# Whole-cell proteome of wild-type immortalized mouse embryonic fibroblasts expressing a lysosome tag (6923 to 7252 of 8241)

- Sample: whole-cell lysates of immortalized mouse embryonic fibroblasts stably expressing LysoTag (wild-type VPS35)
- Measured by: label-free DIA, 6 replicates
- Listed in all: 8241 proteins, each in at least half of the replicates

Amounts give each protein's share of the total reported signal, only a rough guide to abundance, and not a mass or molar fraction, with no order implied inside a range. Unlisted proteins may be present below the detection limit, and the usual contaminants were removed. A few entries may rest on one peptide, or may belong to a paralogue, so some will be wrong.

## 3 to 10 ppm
symbol	protein_id	name
Abcd4	O89016	Lysosomal cobalamin transporter ABCD4
Adat2	Q6P6J0	tRNA-specific adenosine deaminase 2
Adck5	Q80V03	Uncharacterized aarF domain-containing protein kinase 5
Adcy3	Q8VHH7	Adenylate cyclase type 3
Agtrap	Q9WVK0	Type-1 angiotensin II receptor-associated protein
Aldh1a3	Q9JHW9	Retinaldehyde dehydrogenase 3
Alg13	Q9D8C3	UDP-N-acetylglucosamine transferase subunit ALG13
Amer2	Q8CCJ4	APC membrane recruitment protein 2
Amotl1	Q9D4H4	Angiomotin-like protein 1
Ano1	Q8BHY3	Anoctamin-1
Ap1g2	O88512	AP-1 complex subunit gamma-like 2
Ap5b1	Q3TAP4	AP-5 complex subunit beta-1
Ap5m1	Q8BJ63	AP-5 complex subunit mu-1
Arf1	P84078	ADP-ribosylation factor 1
Arid4a	F8VPQ2	AT-rich interactive domain-containing protein 4A
Arl13b	Q640N2	ADP-ribosylation factor-like protein 13B
Arv1	Q9D0U9	Protein ARV1
Asb3	Q9WV72	Ankyrin repeat and SOCS box protein 3
Atxn7l3b	Q3UD01	Ataxin-7-like protein 3B
Bag4	Q8CI61	BAG family molecular chaperone regulator 4
Baz2b	A2AUY4	Bromodomain adjacent to zinc finger domain protein 2B
Birc2	Q62210	Baculoviral IAP repeat-containing protein 2
Boc	Q6AZB0	Brother of CDO
Brpf3	B2KF05	Bromodomain and PHD finger-containing protein 3
Bscl2	Q9Z2E9	Seipin
Bsdc1	Q80Y55	BSD domain-containing protein 1
C2cd3	Q52KB6	C2 domain-containing protein 3
C9orf72	Q6DFW0	Guanine nucleotide exchange factor C9orf72 homolog
Cachd1	Q6PDJ1	VWFA and cache domain-containing protein 1
Cacna2d3	Q9Z1L5	Voltage-dependent calcium channel subunit alpha-2/delta-3
Calhm5	Q8R100	Calcium homeostasis modulator protein 5
Cbx2	P30658	Chromobox protein homolog 2
Cc2d2a	Q8CFW7	Coiled-coil and C2 domain-containing protein 2A
Ccdc59	Q8R2N0	Thyroid transcription factor 1-associated protein 26
Ccdc9b	A3KGF9	Coiled-coil domain-containing protein 9B
Cchcr1	Q8K2I2	Coiled-coil alpha-helical rod protein 1
Ccnl2	Q9JJA7	Cyclin-L2
Ccnq	Q8QZR8	Cyclin-Q
Cdc42bpg	Q80UW5	Serine/threonine-protein kinase MRCK gamma
Cdc42ep2	Q8JZX9	Cdc42 effector protein 2
Cdk6	Q64261	Cyclin-dependent kinase 6
Cenpu	Q8C4M7	Centromere protein U
Cep152	A2AUM9	Centrosomal protein of 152 kDa
Cep250	Q60952	Centrosome-associated protein CEP250
Cep57	Q8CEE0	Centrosomal protein of 57 kDa
Cep85	Q8BMK0	Centrosomal protein of 85 kDa
Cfap298	Q8BL95	Cilia- and flagella-associated protein 298
Chsy3/Chsy1	Q5DTK1	Chondroitin sulfate synthase 3
Churc1	Q6DG52	Protein Churchill
Clock	O08785	Circadian locomoter output cycles protein kaput
Cmtr2	Q8BWQ4	Cap-specific mRNA (nucleoside-2'-O-)-methyltransferase 2
Cntrob	Q8CB62	Centrobin
Cpm	Q80V42	Carboxypeptidase M
Crabp1	P62965	Cellular retinoic acid-binding protein 1
Creld1	Q91XD7	Protein disulfide isomerase Creld1
Cyp4f3	Q99N16	Cytochrome P450 4F3
Dcaf11	Q91VU6	DDB1- and CUL4-associated factor 11
Dcun1d3	Q8K0V2	DCN1-like protein 3
Ddhd1	Q80YA3	Phospholipase DDHD1
Ddx59	Q9DBN9	Probable ATP-dependent RNA helicase DDX59
Dennd6a	Q8BH65	Protein DENND6A
Dgcr2	P98154	Integral membrane protein DGCR2/IDD
Dhdds	Q99KU1	Dehydrodolichyl diphosphate synthase complex subunit Dhdds
Dhx34	Q9DBV3	Probable ATP-dependent RNA helicase DHX34
Dipk1b	Q99ML4	Divergent protein kinase domain 1B
Dixdc1	Q80Y83	Dixin
Dnaja4	Q9JMC3	DnaJ homolog subfamily A member 4
Dpy19l4	A2AJQ3	Probable C-mannosyltransferase DPY19L4
Eef1akmt4	P0DPE0	EEF1A lysine methyltransferase 4
Eeig2	Q8BQS4	EEIG family member 2
Entpd4	Q9DBT4	Ectonucleoside triphosphate diphosphohydrolase 4
Evc2	Q8K1G2	Limbin
Evi5	P97366	Ecotropic viral integration site 5 protein
Fam117b	Q3U3E2	Protein FAM117B
Fam120b	Q6RI63	Constitutive coactivator of peroxisome proliferator-activated receptor gamma
Fbxo45	Q8K3B1	F-box/SPRY domain-containing protein 1
Fbxo9	Q8BK06	F-box only protein 9
Fmn1	Q05860	Formin-1
Fmod	P50608	Fibromodulin
Foxred2	Q3USW5	FAD-dependent oxidoreductase domain-containing protein 2
Fra10ac1	Q8BP78	Protein FRA10AC1 homolog
Gbe1	Q9D6Y9	1,4-alpha-glucan-branching enzyme
Gdpd2	Q9ESM6	Glycerophosphoinositol inositolphosphodiesterase GDPD2
Gen1	Q8BMI4	Flap endonuclease GEN homolog 1
Ggta1	P23336	N-acetyllactosaminide alpha-1,3-galactosyltransferase
Gmcl1	Q920G9	Germ cell-less protein-like 1
Gnptab	Q69ZN6	N-acetylglucosamine-1-phosphotransferase subunits alpha/beta
Gprasp3	Q6PB60	G protein-coupled receptor associated sorting protein 3
Gpsm2	Q8VDU0	G-protein-signaling modulator 2
Gsdme	Q9Z2D3	Gasdermin-E
Gstcd	Q5RL51	Glutathione S-transferase C-terminal domain-containing protein
Haus1	Q8BHX1	HAUS augmin-like complex subunit 1
Hbegf	Q06186	Proheparin-binding EGF-like growth factor
Hdac8	Q8VH37	Histone deacetylase 8
Heg1	E9Q7X6	Protein HEG homolog 1
Iba57	Q8CAK1	Iron-sulfur cluster assembly factor IBA57, mitochondrial
Icam1	P13597	Intercellular adhesion molecule 1
Ice1	E9Q286	Little elongation complex subunit 1
Iffo2	Q8R2V2	Intermediate filament family orphan 2
Inpp4a	Q9EPW0	Inositol polyphosphate-4-phosphatase type I A
Inpp5e	Q9JII1	Phosphatidylinositol polyphosphate 5-phosphatase type IV
Irak1	Q62406	Interleukin-1 receptor-associated kinase 1
Irx4	Q9QY61	Iroquois-class homeodomain protein IRX-4
Itgb1bp1	O35671	Integrin beta-1-binding protein 1
Itpkc	Q7TS72	Inositol-trisphosphate 3-kinase C
Itpr2	Q9Z329	Inositol 1,4,5-trisphosphate-gated calcium channel ITPR2
Kat5	Q8CHK4	Histone acetyltransferase KAT5
Kbtbd4	Q8R179	Kelch repeat and BTB domain-containing protein 4
Kiaa1328	Q6NZK5	Protein hinderin
Klhl25	Q8R2P1	Kelch-like protein 25
Lbp	Q61805	Lipopolysaccharide-binding protein
Leprot	O89013	Leptin receptor gene-related protein
Llgl2	Q3TJ91	LLGL scribble cell polarity complex component 2
Lrrc14	Q8VC16	Leucine-rich repeat-containing protein 14
Lrrc8d	Q8BGR2	Volume-regulated anion channel subunit LRRC8D
Ly96	Q9JHF9	Lymphocyte antigen 96
Mageh1	Q9NWG9	Melanoma-associated antigen H1
Man1a1	P45700	Mannosyl-oligosaccharide 1,2-alpha-mannosidase IA
Mastl	Q8C0P0	Serine/threonine-protein kinase greatwall
Mblac1	Q8BWY4	Metallo-beta-lactamase domain-containing protein 1
Mcrs1	Q99L90	Microspherule protein 1
Med26	Q7TN02	Mediator of RNA polymerase II transcription subunit 26
Mettl17	Q3U2U7	Ribosome assembly protein METTL17, mitochondrial
Mettl6	Q8BVH9	tRNA N(3)-cytidine methyltransferase METTL6
Mib2	Q8R516	E3 ubiquitin-protein ligase MIB2
Mical3	Q8CJ19	[F-actin]-monooxygenase MICAL3
Micall1	Q8BGT6	MICAL-like protein 1
Mid2	Q9QUS6	Probable E3 ubiquitin-protein ligase MID2
Midn	Q3TPJ7	Midnolin
Mrm1	Q99J25	rRNA methyltransferase 1, mitochondrial
Mterf1a	Q8CHZ9	Transcription termination factor 1a, mitochondrial
Mtfr2	Q8VED8	Mitochondrial fission regulator 2
Mvb12b	Q6KAU4	Multivesicular body subunit 12B
Naalad2	Q9CZR2	N-acetylated-alpha-linked acidic dipeptidase 2
Neurl4	Q5NCX5	Neuralized-like protein 4
Nfil3	O08750	Nuclear factor interleukin-3-regulated protein
Nipa1	Q8BHK1	Magnesium transporter NIPA1
Nipal1	Q8BMW7	Magnesium transporter NIPA3
Noxa1	Q8CJ00	NADPH oxidase activator 1
Oma1	Q9D8H7	Metalloendopeptidase OMA1, mitochondrial
Pacc1	Q9D771	Proton-activated chloride channel
Pard6g	Q9JK84	Partitioning defective 6 homolog gamma
Pcnx2	Q5DU28	Pecanex-like protein 2
Phyhd1	Q9DB26	Phytanoyl-CoA dioxygenase domain-containing protein 1
Pigm	Q8C2R7	GPI alpha-1,4-mannosyltransferase I, catalytic subunit
Pigo	Q9JJI6	GPI ethanolamine phosphate transferase 3, catalytic subunit
Pknox1	O70477	Homeobox protein PKNOX1
Plpp2	Q9DAX2	Phospholipid phosphatase 2
Plpp6	Q9D4F2	Polyisoprenoid diphosphate/phosphate phosphohydrolase PLPP6
Pms2	P54279	Mismatch repair endonuclease PMS2
Prmt9	Q3U3W5	Protein arginine N-methyltransferase 9
Q3TTL0	Q3TTL0	Uncharacterized protein C3orf38 homolog
Q9CQ90	Q9CQ90	Uncharacterized protein C9orf85 homolog
Q9D7E4	Q9D7E4	UPF0449 protein C19orf25 homolog
R3hcc1	Q8BSI6	R3H and coiled-coil domain-containing protein 1
Rap1gap2	Q5SVL6	Rap1 GTPase-activating protein 2
Rbbp8	Q80YR6	DNA endonuclease RBBP8
Rbm47	Q91WT8	RNA-binding protein 47
Rc3h2/Rc3h1	P0C090	Roquin-2
Rgs12	Q8CGE9	Regulator of G-protein signaling 12
Ripor2	Q80U16	Rho family-interacting cell polarization regulator 2
Rnf10	Q3UIW5	E3 ubiquitin-protein ligase RNF10
Rnf123	Q5XPI3	E3 ubiquitin-protein ligase RNF123
Rnf220	Q6PDX6	E3 ubiquitin-protein ligase Rnf220
Rplp1	P47955	Large ribosomal subunit protein P1
Rtkn	Q8C6B2	Rhotekin
Runx1t1	Q61909	Protein CBFA2T1
Rxylt1	Q8VDX6	Ribitol-5-phosphate xylosyltransferase 1
S1pr2	P52592	Sphingosine 1-phosphate receptor 2
Sall2	Q9QX96	Sal-like protein 2
Sdhaf2	Q8C6I2	Succinate dehydrogenase assembly factor 2, mitochondrial
Setd1b	Q8CFT2	Histone-lysine N-methyltransferase SETD1B
Setdb2	Q8C267	Histone-lysine N-methyltransferase SETDB2
Sgms2	Q9D4B1	Phosphatidylcholine:ceramide cholinephosphotransferase 2
Sik2	Q8CFH6	Serine/threonine-protein kinase SIK2
Simc1	E9Q6E9	SUMO-interacting motif-containing protein 1
Slc19a1	P41438	Reduced folate transporter
Slc25a31	Q3V132	ADP/ATP translocase 4
Slc25a35	Q5SWT3	Solute carrier family 25 member 35
Slc39a13	Q8BZH0	Zinc transporter ZIP13
Slc39a14	Q75N73	Metal cation symporter ZIP14
Slc6a8	Q8VBW1	Sodium- and chloride-dependent creatine transporter 1
Slc8a1	P70414	Sodium/calcium exchanger 1
Smcr8	Q3UMB5	Guanine nucleotide exchange protein SMCR8
Smim8	Q9CQQ0	Small integral membrane protein 8
Smpdl3a	P70158	Cyclic GMP-AMP phosphodiesterase SMPDL3A
Snn	P61807	Stannin
Snx21	Q3UR97	Sorting nexin-21
Spindoc	Q05AH6	Spindlin interactor and repressor of chromatin-binding protein
Spire1	Q52KF3	Protein spire homolog 1
Sppl2b	Q3TD49	Signal peptide peptidase-like 2B
Spsb2	O88838	SPRY domain-containing SOCS box protein 2
St3gal1	P54751	CMP-N-acetylneuraminate-beta-galactosamide-alpha-2,3-sialyltransferase 1
St6galnac4	Q9R2B6	Alpha-N-acetyl-neuraminyl-2,3-beta-galactosyl-1,3-N-acetyl-galactosaminide alpha-2,6-sialyltransferase
Stk11ip	Q3TAA7	Serine/threonine-protein kinase 11-interacting protein
Stk16	O88697	Serine/threonine-protein kinase 16
Stk17b	Q8BG48	Serine/threonine-protein kinase 17B
Stk39	Q9Z1W9	STE20/SPS1-related proline-alanine-rich protein kinase
Syt11	Q9R0N3	Synaptotagmin-11
Tank	P70347	TRAF family member-associated NF-kappa-B activator
Tbc1d7	Q9D0K0	TBC1 domain family member 7
Tcaf2	Q921K8	TRPM8 channel-associated factor 2
Tep1	P97499	Telomerase protein component 1
Tepsin	Q3U3N6	AP-4 complex accessory subunit Tepsin
Tgfb2	P27090	Transforming growth factor beta-2 proprotein
Tgfbrap1	Q3UR70	Transforming growth factor-beta receptor-associated protein 1
Them4	Q3UUI3	Acyl-coenzyme A thioesterase THEM4
Thsd1	Q9JM61	Thrombospondin type-1 domain-containing protein 1
Timm8a1	Q9WVA2	Mitochondrial import inner membrane translocase subunit Tim8 A
Timm9	Q9WV98	Mitochondrial import inner membrane translocase subunit Tim9
Tk2	Q9R088	Thymidine kinase 2, mitochondrial
Tm2d3	Q8BJ83	TM2 domain-containing protein 3
Tmcc1	Q69ZZ6	Transmembrane and coiled-coil domains protein 1
Tmed8	Q3UHI4	Protein TMED8
Tmem18	Q3TUD9	Transmembrane protein 18
Tmub1	Q9JMG3	Transmembrane and ubiquitin-like domain-containing protein 1
Tnks	Q6PFX9	Poly [ADP-ribose] polymerase tankyrase-1
Topors	Q80Z37	E3 ubiquitin-protein ligase Topors
Tpra1	Q99MU1	Transmembrane protein adipocyte-associated 1
Traf3ip1	Q149C2	TRAF3-interacting protein 1
Trim11	Q99PQ2	E3 ubiquitin-protein ligase TRIM11
Trim41	Q5NCC3	E3 ubiquitin-protein ligase TRIM41
Trim44	Q9QXA7	Tripartite motif-containing protein 44
Trmt2b	Q8BQJ6	tRNA (uracil-5-)-methyltransferase homolog B
Trpm4	Q7TN37	Transient receptor potential cation channel subfamily M member 4
Trub2	Q91WG3	Pseudouridylate synthase TRUB2, mitochondrial
Tsc1	Q9EP53	Hamartin
Ttc7a	Q8BGB2	Tetratricopeptide repeat protein 7A
Ubxn8	Q9QZ49	UBX domain-containing protein 8
Usp22	Q5DU02	Ubiquitin carboxyl-terminal hydrolase 22
Vrk3	Q8K3G5	Serine/threonine-protein kinase VRK3
Wdr19	Q3UGF1	WD repeat-containing protein 19
Xpr1	Q9Z0U0	Solute carrier family 53 member 1
Zbed3	Q9D0L1	Zinc finger BED domain-containing protein 3
Zbtb20	Q8K0L9	Zinc finger and BTB domain-containing protein 20
Zcrb1	Q9CZ96	Zinc finger CCHC-type and RNA-binding motif-containing protein 1
Zdhhc16	Q9ESG8	Palmitoyltransferase ZDHHC16
Zer1	Q80ZJ6	Protein zer-1 homolog
Zfp292	Q9Z2U2	Zinc finger protein 292
Zfp62	Q8C827	Zinc finger protein 62
Zfyve27	Q3TXX3	Protrudin
Zhx1	P70121	Zinc fingers and homeoboxes protein 1
Znf451	Q8C0P7	E3 SUMO-protein ligase ZNF451

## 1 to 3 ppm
gene_name	accession	protein
Acan	Q61282	Aggrecan core protein
Ahi1	Q8K3E5	Jouberin
Akt3	Q9WUA6	RAC-gamma serine/threonine-protein kinase
Arhgap32	Q811P8	Rho GTPase-activating protein 32
Asrgl1	Q8C0M9	Isoaspartyl peptidase/L-asparaginase
Atg13	Q91YI1	Autophagy-related protein 13
Atp12a	Q9Z1W8	Potassium-transporting ATPase alpha chain 2
B1ARW8	B1ARW8	Uncharacterized protein C1orf122 homolog
Bpgm	P15327	Bisphosphoglycerate mutase
Cacna1a	P97445	Voltage-dependent P/Q-type calcium channel subunit alpha-1A
Chka	O54804	Choline kinase alpha
Chml	Q9QZD5	Rab proteins geranylgeranyltransferase component A 2
Cobl	Q5NBX1	Protein cordon-bleu
Crybg3	Q80W49	Beta/gamma crystallin domain-containing protein 3
Dhrs11	Q3U0B3	Dehydrogenase/reductase SDR family member 11
Dkk3	Q9QUN9	Dickkopf-related protein 3
Efna1	P52793	Ephrin-A1
Elk3	P41971	ETS domain-containing protein Elk-3
Ero1b	Q8R2E9	ERO1-like protein beta
Evi2a	P20934	Protein EVI2A
Fbxl8	Q8CIG9	F-box/LRR-repeat protein 8
Fbxo5	Q7TSG3	F-box only protein 5
Fermt3	Q8K1B8	Fermitin family homolog 3
Gatad1	Q920S3	GATA zinc finger domain-containing protein 1
Gfra1	P97785	GDNF family receptor alpha-1
Ggnbp2	Q5SV77	Gametogenetin-binding protein 2
Gid4	Q9CPY6	Glucose-induced degradation protein 4 homolog
Gjc1	P28229	Gap junction gamma-1 protein
Gpbp1	Q6NXH3	Vasculin
Hace1	Q3U0D9	E3 ubiquitin-protein ligase HACE1
Herc6	F2Z461	E3 ISG15--protein ligase Herc6
Ifnar1	P33896	Interferon alpha/beta receptor 1
Immp2l	Q8BPT6	Mitochondrial inner membrane protease subunit 2
Kdm3a	Q6PCM1	Lysine-specific demethylase 3A
Kif3a	P28741	Kinesin-like protein KIF3A
Lgr4	A2ARI4	Leucine-rich repeat-containing G-protein coupled receptor 4
Lrrc45	Q8CIM1	Leucine-rich repeat-containing protein 45
Macir	Q8VEB3	Macrophage immunometabolism regulator
Mbip	Q99LQ1	MAP3K12-binding inhibitory protein 1
Me3	Q8BMF3	NADP-dependent malic enzyme, mitochondrial
Mfap3	Q922T2	Microfibril-associated glycoprotein 3
Mms22l	B1AUR6	Protein MMS22-like
Mnt	O08789	Max-binding protein MNT
Mpnd	Q3TV65	MPN domain-containing protein
Mtbp	Q8BJS8	Mdm2-binding protein
Mtco1	P00397	Cytochrome c oxidase subunit 1
Myo3b	Q1EG27	Myosin-IIIb
Mysm1	Q69Z66	Deubiquitinase MYSM1
Nrbp2	Q91V36	Nuclear receptor-binding protein 2
Nsun6	Q7TS68	tRNA (cytosine(72)-C(5))-methyltransferase NSUN6
Ogg1	O08760	N-glycosylase/DNA lyase
Papolg	Q6PCL9	Poly(A) polymerase gamma
Pcdh18	Q8VHR0	Protocadherin 18
Pex10	B1AUE5	Peroxisome biogenesis factor 10
Pex26	Q8BGI5	Peroxisome assembly protein 26
Phykpl	Q8R1K4	5-phosphohydroxy-L-lysine phospho-lyase
Pigq	Q9QYT7	Phosphatidylinositol N-acetylglucosaminyltransferase subunit Q
Pik3ca	P42337	Phosphatidylinositol 4,5-bisphosphate 3-kinase catalytic subunit alpha isoform
Pja2	Q80U04	E3 ubiquitin-protein ligase Praja-2
Pkmyt1	Q9ESG9	Membrane-associated tyrosine- and threonine-specific cdc2-inhibitory kinase
Plekha1	Q8BUL6	Pleckstrin homology domain-containing family A member 1
Pltp	P55065	Phospholipid transfer protein
Polg2	Q9QZM2	DNA polymerase subunit gamma-2
Ppip5k1/Ppip5k2	A2ARP1	Inositol hexakisphosphate and diphosphoinositol-pentakisphosphate kinase 1
Ppp3r1	Q63810	Calcineurin subunit B type 1
Ptprj	Q64455	Receptor-type tyrosine-protein phosphatase eta
Rgl3	Q3UYI5	Ral guanine nucleotide dissociation stimulator-like 3
Slc26a11	Q80ZD3	Sodium-independent sulfate anion transporter
Slc9a7	Q8BLV3	Sodium/hydrogen exchanger 7
Sphk1	Q8CI15	Sphingosine kinase 1
Spice1	Q8C804	Spindle and centriole-associated protein 1
Spin4	Q8K1L2	Spindlin-4
Tm4sf1	Q64302	Transmembrane 4 L6 family member 1
Trim2/Trim3	Q9ESN6	Tripartite motif-containing protein 2
Trit1	Q80UN9	tRNA dimethylallyltransferase
Ttc19	Q8CC21	Tetratricopeptide repeat protein 19, mitochondrial
Ttl	P38585	Tubulin--tyrosine ligase
Ufsp1	Q9CZP0	Ufm1-specific protease 1
Uros	P51163	Uroporphyrinogen-III synthase
Vps13b	Q80TY5	Intermembrane lipid transfer protein VPS13B
Wwc1	Q5SXA9	Protein KIBRA
Xirp2/Lima1	Q4U4S6	Xin actin-binding repeat-containing protein 2
Yipf6	Q8BR70	Protein YIPF6
Zbtb41	Q811F1	Zinc finger and BTB domain-containing protein 41
Zbtb7b	Q64321	Zinc finger and BTB domain-containing protein 7B
Znf608	Q56A10	Zinc finger protein 608
Znf827	Q505G8	Zinc finger protein 827